Title: I79_017373, Bifunctional purine biosynthesis protein PURH, Cricetulus griseus

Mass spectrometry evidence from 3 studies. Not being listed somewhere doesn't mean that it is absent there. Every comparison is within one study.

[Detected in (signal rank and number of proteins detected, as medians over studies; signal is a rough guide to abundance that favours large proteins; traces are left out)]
- V79 cells	no. 33 of 2200 (1 study)
- CHO cells	no. 65 of 1100 (1 study)

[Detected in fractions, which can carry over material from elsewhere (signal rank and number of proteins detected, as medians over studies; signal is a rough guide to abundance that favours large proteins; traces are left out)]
- CHO cells, subcellular fractions pooled	no. 160 of 4600 (1 study)